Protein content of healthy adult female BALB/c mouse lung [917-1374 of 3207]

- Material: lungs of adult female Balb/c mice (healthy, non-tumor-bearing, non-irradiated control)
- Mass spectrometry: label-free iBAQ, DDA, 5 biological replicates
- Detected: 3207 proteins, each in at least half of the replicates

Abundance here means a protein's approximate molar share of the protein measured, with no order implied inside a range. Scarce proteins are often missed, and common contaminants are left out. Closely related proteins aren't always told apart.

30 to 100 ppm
Abhd14b; Ablim1; Acadvl; Acin1; Acot13; Acot2; Acp1; Actn2; Actr1a; Actr2; Adh5; Adrm1; Ahcy; Aif1.
Akap8; Akr1a1; Aldh3a1; Aldh6a1; Aldh7a1; Amph; Anxa11; Ap2b1; Apex1; Api5; Apoa2; Apoa4; Apoh; Aqp5.
Arf5; Arhgap1; Arhgef7; Arl15; Arl3; Arl6ip5; Arpc1b; Arpc2; Arpin; Arrb1; Asah1; Atg5; Atp1b3; Atp5mg.
Bag1; Bag2; Baiap2; Bcl7b; Bclaf1; Bloc1s1; Bloc1s5; Blvrb; Bst1; C1qbp; Ca1; Calu; Carmil1; Casp7.
Ccdc12; Ccdc50; Ccdc68; Cct5; Cd38; Cd44; Cd74; Cdc5l; Cdh1; Cdh13; Ceacam1; Cenpv; Cfd; Cggbp1.
Cgnl1; Chil3; Chmp1a; Chmp1b1/Chmp1b2; Chtop; Cirbp; Clec14a; Clec1a; Clip2; Clta; Cnpy4; Cobll1; Col1a1; Col1a2.
Col6a2; Colec12; Cops8; Copz1; Coro1c; Cpsf6; Cr1l; Crk; Crkl; Cryab; Csrp2; Ctnnb1; Ctsd; Ctss.
Cxcl15; Cyp2b10; Dap; Dazap1; Ddx17; Ddx39b/Ddx39a; Ddx3x/D1Pas1; Decr1; Dffa; Dlg1; Dlgap4; Dlst; Dnajb2; Dnajb4.
Dnttip2; Dpf2; Dpysl3; Dync1li1; Dynlt1; Ece1; Eci1; Ecscr; Eef1g; Eepd1; Efemp1; Efnb2; Eif2s2; Eif3g.
Eif4a1; Eif4e; Eif6; Enah; Endod1; Esd; Esyt1; Ethe1; Evpl; Ewsr1; Fabp1; Fam136a; Fam162a; Fam3c.
Fbn1; Fcho2; Fetub; Fgg; Fh; Filip1l; Fip1l1; Fkbp11; Fkbp4; Flnb; Fmo5; Fnbp1; Fyb1; G3bp2.
Gfer; Gga1; Git2; Glrx3; Glud1; Gm2a; Gnaq; Gng10; Golga3; Gorasp2; Gpx3; Grpel1; Gsr; Gstt1.
Gypc; H2-Ab1; H2bu2/H2bc26/H2bc21; Hadhb; Hdgfl2; Hdgfl3; Hmg20a; Hmox2; Hnrnpa0; Hnrnpm; Hp; Hrg; Hspa12b; Hspa2.
Hspa4; Hyou1; Idi1; Ifit3; Igbp1; Igfbp6; Ik; Ikbkg; Impa1; Irf2bp2; Iscu; Isg15; Isy1; Itga3.
Itgb2; Itgb6; Itm2b; Jpt1; Jpt2; Jup; Kctd12; Lamb3; Lamc2; Lamp2; Ldb3; Lgmn; Limd1; Lmcd1.
Lsm6; Lta4h; Ltbp4; Luc7l2; Luc7l3; Luzp1; Lxn; Lyar; Lypla1; Lztfl1; Macrod1; Macroh2a1; Maob; Map6.
Mapk3; Matr3; Mbd2; Mbnl1; Meaf6; Mindy1; Mndal; Mpst; Mrrf; Mtpn; Muc1; Myct1; Myl3; Myo1c.
Myoz2; Nap1l1; Naxd; Ncald; Ndrg2; Ndufa12; Ndufv2; Ndufv3; Nexn; Nfya; Nid1; Nsd1; Nup85; Nutf2.
Ogdh; Otub1; Otud6b; P4ha1; Palm; Pals1; Pard6b; Pbx1; Pdha1; Pdhb; Pdhx; Pdia4; Pdlim3; Pdpn.
Pdzd11; Pef1; Phb2; Picalm; Plaur; Plin1; Pmm2; Pnn; Pnpo; Postn; Ppa1; Ppa2; Ppic; Ppm1a.
Ppp1r14b; Ppp1r18; Ppp1r7; Ppp3ca; Ppp3r1; Prrc2c; Psma1; Psma2; Psma3; Psma7/Psma8; Psmb1; Psmb2; Psmb4; Psmc4.
Psmd7; Pspc1; Pts; Pxn; Pzp; Rab11fip1; Rab1a; Rab1b; Rab2a/Rab2b; Rab5c; Rab6a/Rab6b; Rab8b; Rabif; Rac2.
Rack1; Ralb; Raly; Ramp2; Rap1a; Rasip1; Rbbp7; Rbbp9; Rbms1; Rcn1; Rexo2; Rhob; Rmdn3; Rpl10/Rpl10l.
Rpl10a; Rpl11; Rpl23; Rpl27; Rpl27a; Rpl30; Rpl35; Rpl38; Rpn1; Rpn2; Rprd1b; Rps11; Rps13; Rps2.
Rps3; Rps4x; Rps7; Rras; Rras2; Rtn3; S100a1; Samhd1; Sap18; Sar1a; Sash1; Scamp2; Scel; Scn3b.
Sdha; Sec14l2; Sec31a; Selenof; Selenoh; Selenos; Septin2; Septin8; Serpinc1; Sftpc; Sfxn3; Sh3kbp1; Shroom3; Shtn1.
Skp1; Slain2; Slc25a5; Slc3a2; Slc44a2; Slc6a14; Slc7a6os; Slk; Slmap; Smtn; Snap29; Sncg; Snrnp70; Snx6.
Sorbs1; Sorbs3; Sp1; Sparcl1; Specc1; Specc1l; Spock2; Spon1; Spta1; Srp14; Srrt; Srsf4; Srsf7; Srsf9.
Ssbp1; Stam; Stx2; Stx6; Stxbp6; Sucla2; Suclg1; Surf6; Svil; Swap70; Syf2; Synj2bp; Synpo2; Szrd1.
Tacc1; Tacc2; Taf10; Tcof1; Tcp1; Tdrp; Tfam; Thrap3; Tmed4; Tmem30a; Tmod1; Tnfaip8; Tns2; Tom1l2.
Tomm20; Tomm34; Top1; Tpp1; Trappc3; Trim28; Tst; Tubb6; Tufm; Txndc17; Uaca; Ubap2l; Ube2a; Ube2b.
Ube2k; Ube2m; Ube2v1; Uqcrq; Usp14; Vamp2; Vamp5; Vdac3; Vma22; Vps35; Vps4b; Vsnl1; Vwa5a; Wars1.
Washc1; Washc2; Wdr1; Ybx3; Zc2hc1a; Zmat2; Znf207; Znf593; Znf830; Zranb2.